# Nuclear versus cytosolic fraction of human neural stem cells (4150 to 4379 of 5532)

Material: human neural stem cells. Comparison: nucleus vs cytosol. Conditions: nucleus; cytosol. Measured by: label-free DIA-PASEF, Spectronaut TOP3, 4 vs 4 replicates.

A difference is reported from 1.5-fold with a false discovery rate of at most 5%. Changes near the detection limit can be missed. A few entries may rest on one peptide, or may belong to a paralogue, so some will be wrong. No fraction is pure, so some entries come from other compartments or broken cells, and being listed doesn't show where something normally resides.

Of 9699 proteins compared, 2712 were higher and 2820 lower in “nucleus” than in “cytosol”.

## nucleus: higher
SMAD3, Mothers against decapentaplegic homolog 3: 1.9×, 4/4 agree
DUSP11, RNA/RNP complex-1-interacting phosphatase: 1.9×, 4/4 agree
NAALAD2, N-acetylated-alpha-linked acidic dipeptidase 2: 1.9×, 4/4 agree
POLR2I, DNA-directed RNA polymerase II subunit RPB9: 1.9×, 4/4 agree
WDR55, WD repeat-containing protein 55: 1.9×, 4/4 agree
HMOX1, Heme oxygenase 1: 1.9×, 4/4 agree
TMA16, Translation machinery-associated protein 16: 1.9×, 4/4 agree
PKDCC, Extracellular tyrosine-protein kinase PKDCC: 1.9×, 3/3 agree
EMC7, Endoplasmic reticulum membrane protein complex subunit 7: 1.9×, 4/4 agree
ZBTB24, Zinc finger and BTB domain-containing protein 24: 1.9×, 4/4 agree
RTRAF, RNA transcription, translation and transport factor protein: 1.9×, 4/4 agree
HLA-C, HLA class I histocompatibility antigen, C alpha chain: 1.9×, 4/4 agree
HOMER1, Homer protein homolog 1: 1.9×, 4/4 agree
RBL1, Retinoblastoma-like protein 1: 1.9×, 4/4 agree
KMT2E, Inactive histone-lysine N-methyltransferase 2E: 1.9×, 4/4 agree
TTYH1, Protein tweety homolog 1: 1.9×, 4/4 agree
ZNF830, Zinc finger protein 830: 1.9×, 4/4 agree
PACS2, Phosphofurin acidic cluster sorting protein 2: 1.9×, 4/4 agree
ELOVL1, Very long chain fatty acid elongase 1: 1.9×, 4/4 agree
UBL3, Ubiquitin-like protein 3: 1.9×, 4/4 agree
RALA, Ras-related protein Ral-A: 1.9×, 4/4 agree
TMEM129, E3 ubiquitin-protein ligase TM129: 1.9×, 4/4 agree
SC5D, Lathosterol oxidase: 1.9×, 4/4 agree
SGCB, Beta-sarcoglycan: 1.9×, 4/4 agree
CNTNAP1, Contactin-associated protein 1: 1.9×, 4/4 agree
RPN1, Dolichyl-diphosphooligosaccharide--protein glycosyltransferase subunit 1: 1.9×, 4/4 agree
MITD1, MIT domain-containing protein 1: 1.9×, 4/4 agree
PRKG1, cGMP-dependent protein kinase 1: 1.9×, 3/3 agree
SETD2, Histone-lysine N-methyltransferase SETD2: 1.9×, 4/4 agree
ABHD3, Phospholipase ABHD3: 1.9×, 2/2 agree
RHOB, Rho-related GTP-binding protein RhoB: 1.9×, 4/4 agree
HSD17B12, Very-long-chain 3-oxoacyl-CoA reductase: 1.9×, 4/4 agree
CDH4, Cadherin-4: 1.9×, 4/4 agree
SLC39A8, Metal cation symporter ZIP8: 1.9×, 4/4 agree
MSH2, DNA mismatch repair protein Msh2: 1.9×, 4/4 agree
PIGX, GPI alpha-1,4-mannosyltransferase I, stabilizing subunit: 1.9×, 4/4 agree
PLCB3, 1-phosphatidylinositol 4,5-bisphosphate phosphodiesterase beta-3: 1.9×, 4/4 agree
KDM4C, Lysine-specific demethylase 4C: 1.9×, 4/4 agree
OGFOD3, 2-oxoglutarate and iron-dependent oxygenase domain-containing protein 3: 1.9×, 4/4 agree
BRWD3, Bromodomain and WD repeat-containing protein 3: 1.9×, 4/4 agree
PLP1, Myelin proteolipid protein: 1.9×, 4/4 agree
MUTYH, Adenine DNA glycosylase: 1.9×, 4/4 agree
KDM4A, Lysine-specific demethylase 4A: 1.9×, 4/4 agree
FAM234A, Protein FAM234A: 1.9×, 4/4 agree
LINGO1, Leucine-rich repeat and immunoglobulin-like domain-containing nogo receptor-interacting protein 1: 1.9×, 4/4 agree
SLC16A7, Monocarboxylate transporter 2: 1.9×, 4/4 agree
PIAS3, E3 SUMO-protein ligase PIAS3: 1.9×, 4/4 agree
PLXNB2, Plexin-B2: 1.9×, 4/4 agree
C2CD4C, C2 calcium-dependent domain-containing protein 4C: 1.9×, 4/4 agree
RBM5, RNA-binding protein 5: 1.9×, 4/4 agree
NPAT, Protein NPAT: 1.9×, 4/4 agree
POLR1F, DNA-directed RNA polymerase I subunit RPA43: 1.9×, 4/4 agree
SPCS2, Signal peptidase complex subunit 2: 1.9×, 4/4 agree
ARHGEF26, Rho guanine nucleotide exchange factor 26: 1.9×, 4/4 agree
SAMD8, Sphingomyelin synthase-related protein 1: 1.9×, 4/4 agree
HEG1, Protein HEG homolog 1: 1.9×, 4/4 agree
EML3, Echinoderm microtubule-associated protein-like 3: 1.9×, 4/4 agree
RBM4, RNA-binding protein 4: 1.9×, 4/4 agree
JAGN1, Protein jagunal homolog 1: 1.9×, 4/4 agree
NOP10, H/ACA ribonucleoprotein complex subunit 3: 1.9×, 4/4 agree
SHTN1, Shootin-1: 1.9×, 4/4 agree
KRTCAP2, Dolichyl-diphosphooligosaccharide--protein glycosyltransferase subunit KCP2: 1.9×, 4/4 agree
CCDC137, Coiled-coil domain-containing protein 137: 1.9×, 4/4 agree
TM2D1, TM2 domain-containing protein 1: 1.9×, 4/4 agree
PAPOLG, Poly(A) polymerase gamma: 1.9×, 4/4 agree
FGF2, Fibroblast growth factor 2: 1.9×, 4/4 agree
RASA3, Ras GTPase-activating protein 3: 1.9×, 4/4 agree
SARS2, Serine--tRNA ligase, mitochondrial: 1.9×, 4/4 agree
XRN2, 5'-3' exoribonuclease 2: 1.9×, 4/4 agree
LENG1, Leukocyte receptor cluster member 1: 1.9×, 4/4 agree
SLC7A1, High affinity cationic amino acid transporter 1: 1.9×, 4/4 agree
GULP1, PTB domain-containing engulfment adapter protein 1: 1.9×, 4/4 agree
EMC3, ER membrane protein complex subunit 3: 1.9×, 4/4 agree
BACH2, Transcription regulator protein BACH2: 1.9×, 4/4 agree
SUB1, Activated RNA polymerase II transcriptional coactivator p15: 1.9×, 4/4 agree
CENPO, Centromere protein O: 1.9×, 4/4 agree
ZFAT, Zinc finger protein ZFAT: 1.9×, 4/4 agree
CD82, CD82 antigen: 1.9×, 4/4 agree
EIF1, Eukaryotic translation initiation factor 1: 1.9×, 4/4 agree
SCAI, Protein SCAI: 1.9×, 4/4 agree
UNG, Uracil-DNA glycosylase: 1.9×, 4/4 agree
MTERF1, Transcription termination factor 1, mitochondrial: 1.9×, 4/4 agree
MOSPD3, Motile sperm domain-containing protein 3: 1.9×, 3/3 agree
SF3A3, Splicing factor 3A subunit 3: 1.9×, 4/4 agree
IGF1R, Insulin-like growth factor 1 receptor: 1.9×, 4/4 agree
LPAR2, Lysophosphatidic acid receptor 2: 1.9×, 4/4 agree
ZCCHC10, Zinc finger CCHC domain-containing protein 10: 1.9×, 4/4 agree
ZNF142, Zinc finger protein 142: 1.9×, 4/4 agree
ADAM9, Disintegrin and metalloproteinase domain-containing protein 9: 1.9×, 4/4 agree
SUGP2, SURP and G-patch domain-containing protein 2: 1.9×, 4/4 agree
ZNF770, Zinc finger protein 770: 1.9×, 4/4 agree
CCDC85C, Coiled-coil domain-containing protein 85C: 1.9×, 4/4 agree
DDX3Y, ATP-dependent RNA helicase DDX3Y: 1.9×, 4/4 agree
ATP1B2, Sodium/potassium-transporting ATPase subunit beta-2: 1.9×, 4/4 agree
ASCC3, Activating signal cointegrator 1 complex subunit 3: 1.9×, 4/4 agree
EMD, Emerin: 1.9×, 4/4 agree
U2SURP, U2 snRNP-associated SURP motif-containing protein: 1.9×, 4/4 agree
ZNF589, Zinc finger protein 589: 1.9×, 4/4 agree
FAM98B, Protein FAM98B: 1.9×, 4/4 agree
TMEM128, Transmembrane protein 128: 1.9×, 4/4 agree
PHF21A, PHD finger protein 21A: 1.9×, 4/4 agree
LRRC8D, Volume-regulated anion channel subunit LRRC8D: 1.9×, 4/4 agree
VAMP2, Vesicle-associated membrane protein 2: 1.9×, 4/4 agree
DNAJB9, DnaJ homolog subfamily B member 9: 1.8×, 4/4 agree
NIPA1, Magnesium transporter NIPA1: 1.8×, 4/4 agree
SGPL1, Sphingosine-1-phosphate lyase 1: 1.8×, 4/4 agree
CYP2S1, Cytochrome P450 2S1: 1.8×, 4/4 agree
CTDSP1, Carboxy-terminal domain RNA polymerase II polypeptide A small phosphatase 1: 1.8×, 4/4 agree
DDX47, Probable ATP-dependent RNA helicase DDX47: 1.8×, 4/4 agree
SEMA3A, Semaphorin-3A: 1.8×, 4/4 agree
SLC20A2, Sodium-dependent phosphate transporter 2: 1.8×, 4/4 agree
PUM1, Pumilio homolog 1: 1.8×, 4/4 agree
IGSF3, Immunoglobulin superfamily member 3: 1.8×, 4/4 agree
NTM, Neurotrimin: 1.8×, 4/4 agree
RBM23, Probable RNA-binding protein 23: 1.8×, 4/4 agree

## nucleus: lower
WDHD1, WD repeat and HMG-box DNA-binding protein 1: 2×, 4/4 agree
DCTN6, Dynactin subunit 6: 2×, 4/4 agree
BSDC1, BSD domain-containing protein 1: 2×, 4/4 agree
DIRAS1, GTP-binding protein Di-Ras1: 2×, 4/4 agree
ADO, 2-aminoethanethiol dioxygenase: 2×, 4/4 agree
POMT1, Protein O-mannosyl-transferase 1: 2×, 4/4 agree
ACSS3, Acyl-CoA synthetase short-chain family member 3, mitochondrial: 2×, 4/4 agree
LSM1, U6 snRNA-associated Sm-like protein LSm1: 2×, 4/4 agree
HACE1, E3 ubiquitin-protein ligase HACE1: 2×, 4/4 agree
NEK6, Serine/threonine-protein kinase Nek6: 2×, 4/4 agree
INTU, Protein inturned: 2×, 4/4 agree
CAMKK2, Calcium/calmodulin-dependent protein kinase kinase 2: 1.9×, 4/4 agree
CHCHD3, MICOS complex subunit MIC19: 1.9×, 4/4 agree
MRPS14, Small ribosomal subunit protein uS14m: 1.9×, 4/4 agree
MRPS18A, Large ribosomal subunit protein mL66: 1.9×, 4/4 agree
FKBPL, FK506-binding protein-like: 1.9×, 2/2 agree
KATNAL1, Katanin p60 ATPase-containing subunit A-like 1: 1.9×, 4/4 agree
ARF1, ADP-ribosylation factor 1: 1.9×, 3/3 agree
PPP6C, Serine/threonine-protein phosphatase 6 catalytic subunit: 1.9×, 4/4 agree
TRIM32, E3 ubiquitin-protein ligase TRIM32: 1.9×, 4/4 agree
RAPH1, Ras-associated and pleckstrin homology domains-containing protein 1: 1.9×, 4/4 agree
DMAC2L, ATP synthase subunit s, mitochondrial: 1.9×, 4/4 agree
CHAC2, Glutathione-specific gamma-glutamylcyclotransferase 2: 1.9×, 4/4 agree
LYRM2, LYR motif-containing protein 2: 1.9×, 4/4 agree
PLA2G15, Lysosomal phospholipase A and acyltransferase: 1.9×, 4/4 agree
PDE7A, High affinity 3',5'-cyclic-AMP phosphodiesterase 7A: 1.9×, 4/4 agree
DUS3L, tRNA-dihydrouridine(47) synthase [NAD(P)(+)]-like: 1.9×, 4/4 agree
RO60, RNA-binding protein RO60: 1.9×, 4/4 agree
MRPL2, Large ribosomal subunit protein uL2m: 1.9×, 4/4 agree
RABAC1, Prenylated Rab acceptor protein 1: 1.9×, 4/4 agree
ZFYVE1, Zinc finger FYVE domain-containing protein 1: 1.9×, 4/4 agree
ZWINT, Outer kinetochore KNL1 complex subunit ZWINT: 1.9×, 4/4 agree
DYNC2H1, Cytoplasmic dynein 2 heavy chain 1: 1.9×, 4/4 agree
CEP97, Centrosomal protein of 97 kDa: 1.9×, 4/4 agree
GARIN5B, Golgi-associated RAB2 interactor protein 5B: 1.9×, 4/4 agree
SOWAHC, Ankyrin repeat domain-containing protein SOWAHC: 1.9×, 4/4 agree
TAFAZZIN, Tafazzin: 1.9×, 2/2 agree
ACSL4, Long-chain-fatty-acid--CoA ligase 4: 1.9×, 4/4 agree
ARIH1, E3 ubiquitin-protein ligase ARIH1: 1.9×, 4/4 agree
RPL36AL, Ribosomal protein eL42-like: 1.9×, 4/4 agree
MRPL9, Large ribosomal subunit protein bL9m: 1.9×, 4/4 agree
RNF13, E3 ubiquitin-protein ligase RNF13: 1.9×, 4/4 agree
DICER1, Endoribonuclease Dicer: 1.9×, 4/4 agree
NCAPD2, Condensin complex subunit 1: 1.9×, 4/4 agree
TXNDC16, Thioredoxin domain-containing protein 16: 1.9×, 4/4 agree
PRIM1, DNA primase small subunit: 1.9×, 4/4 agree
MYCBP, c-Myc-binding protein: 1.9×, 4/4 agree
HSPBP1, Hsp70-binding protein 1: 1.9×, 4/4 agree
OTUD5, OTU domain-containing protein 5: 1.9×, 4/4 agree
HSD17B8, (3R)-3-hydroxyacyl-CoA dehydrogenase: 1.9×, 4/4 agree
RIN1, Ras and Rab interactor 1: 1.9×, 4/4 agree
TBC1D22B, TBC1 domain family member 22B: 1.9×, 4/4 agree
PPP3R1, Calcineurin subunit B type 1: 1.9×, 4/4 agree
TNRC6C, Trinucleotide repeat-containing gene 6C protein: 1.9×, 4/4 agree
MRPS12, Small ribosomal subunit protein uS12m: 1.9×, 4/4 agree
COL6A3, Collagen alpha-3(VI) chain: 1.9×, 3/3 agree
RECQL5, ATP-dependent DNA helicase Q5: 1.9×, 4/4 agree
OVCA2, Esterase OVCA2: 1.9×, 4/4 agree
TRAPPC6A, Trafficking protein particle complex subunit 6A: 1.9×, 3/3 agree
ACAD9, Complex I assembly factor ACAD9, mitochondrial: 1.9×, 4/4 agree
GUCY1B1, Guanylate cyclase soluble subunit beta-1: 1.9×, 4/4 agree
MRPS35, Small ribosomal subunit protein mS35: 1.9×, 4/4 agree
WDTC1, WD and tetratricopeptide repeats protein 1: 1.9×, 4/4 agree
RPL36A, Large ribosomal subunit protein eL42: 1.9×, 4/4 agree
STK38, Serine/threonine-protein kinase 38: 1.9×, 4/4 agree
PDIA3, Protein disulfide-isomerase A3: 1.9×, 4/4 agree
FBXO22, F-box only protein 22: 1.9×, 4/4 agree
COTL1, Coactosin-like protein: 1.9×, 4/4 agree
IPO8, Importin-8: 1.9×, 4/4 agree
USP10, Ubiquitin carboxyl-terminal hydrolase 10: 1.9×, 4/4 agree
DLD, Dihydrolipoyl dehydrogenase, mitochondrial: 1.9×, 4/4 agree
PDPK1, 3-phosphoinositide-dependent protein kinase 1: 1.9×, 4/4 agree
EEF1AKMT1, EEF1A lysine methyltransferase 1: 1.9×, 3/3 agree
ALKBH1, Nucleic acid dioxygenase ALKBH1: 1.9×, 4/4 agree
METTL25, Probable methyltransferase-like protein 25: 1.9×, 4/4 agree
AP3B1, AP-3 complex subunit beta-1: 1.9×, 4/4 agree
CACUL1, CDK2-associated and cullin domain-containing protein 1: 1.9×, 4/4 agree
EML4, Echinoderm microtubule-associated protein-like 4: 1.9×, 4/4 agree
WDCP, WD repeat and coiled-coil-containing protein: 1.9×, 4/4 agree
FAM91A1, Protein FAM91A1: 1.9×, 4/4 agree
MINDY3, Ubiquitin carboxyl-terminal hydrolase MINDY-3: 1.9×, 3/3 agree
RWDD4, RWD domain-containing protein 4: 1.9×, 4/4 agree
TAB1, TGF-beta-activated kinase 1 and MAP3K7-binding protein 1: 1.9×, 4/4 agree
GSTM1, Glutathione S-transferase Mu 1: 1.9×, 4/4 agree
PDHX, Pyruvate dehydrogenase protein X component, mitochondrial: 1.9×, 4/4 agree
VASP, Vasodilator-stimulated phosphoprotein: 1.9×, 4/4 agree
AP3M1, AP-3 complex subunit mu-1: 1.9×, 4/4 agree
TRIM37, E3 ubiquitin-protein ligase TRIM37: 1.9×, 4/4 agree
SARM1, NAD(+) hydrolase SARM1: 1.9×, 4/4 agree
DPH2, 2-(3-amino-3-carboxypropyl)histidine synthase subunit 2: 1.9×, 4/4 agree
ARHGEF16, Rho guanine nucleotide exchange factor 16: 1.9×, 4/4 agree
PPP2R3B, Serine/threonine-protein phosphatase 2A regulatory subunit B'' subunit beta: 1.9×, 4/4 agree
RNF14, E3 ubiquitin-protein ligase RNF14: 1.9×, 2/2 agree
AP4S1, AP-4 complex subunit sigma-1: 1.9×, 4/4 agree
GEMIN6, Gem-associated protein 6: 1.9×, 4/4 agree
MRPL34, Large ribosomal subunit protein bL34m: 1.9×, 4/4 agree
KPTN, KICSTOR complex protein kaptin: 1.9×, 4/4 agree
DCAF1, DDB1- and CUL4-associated factor 1: 1.9×, 4/4 agree
PIP5K1C, Phosphatidylinositol 4-phosphate 5-kinase type-1 gamma: 1.9×, 4/4 agree
PCM1, Pericentriolar material 1 protein: 1.9×, 4/4 agree
POLDIP2, Polymerase delta-interacting protein 2: 1.9×, 4/4 agree
COPS5, COP9 signalosome complex subunit 5: 1.9×, 4/4 agree
EML1, Echinoderm microtubule-associated protein-like 1: 1.9×, 4/4 agree
WDR7, WD repeat-containing protein 7: 1.9×, 4/4 agree
DUSP4, Dual specificity protein phosphatase 4: 1.9×, 2/2 agree
MZT2B, Mitotic-spindle organizing protein 2B: 1.9×, 4/4 agree
RBX1, E3 ubiquitin-protein ligase RBX1: 1.9×, 4/4 agree
MEA1, Male-enhanced antigen 1: 1.9×, 4/4 agree
ANXA11, Annexin A11: 1.9×, 4/4 agree
MED20, Mediator of RNA polymerase II transcription subunit 20: 1.9×, 4/4 agree
PPP3CA, Protein phosphatase 3 catalytic subunit alpha: 1.9×, 4/4 agree
ASL, Argininosuccinate lyase: 1.9×, 4/4 agree
HTATSF1, 17S U2 SnRNP complex component HTATSF1: 1.9×, 4/4 agree
RPAP3, RNA polymerase II-associated protein 3: 1.9×, 4/4 agree
MINDY2, Ubiquitin carboxyl-terminal hydrolase MINDY-2: 1.9×, 4/4 agree